**Mesocricetus auratus Delta-1-pyrroline-5-carboxylate synthase (Aldh18a1)**

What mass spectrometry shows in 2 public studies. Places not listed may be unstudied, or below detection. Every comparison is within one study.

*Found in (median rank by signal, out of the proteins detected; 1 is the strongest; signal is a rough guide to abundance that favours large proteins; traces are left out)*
* BHK-21 cells [#260 of 7000 (1 study)]
* inferior colliculus [#1400 of 5000 (1 study)]

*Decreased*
* hamster BHK-21 fibroblast cells | 4 °C cold exposure vs 37 °C | 1.5x (n=4)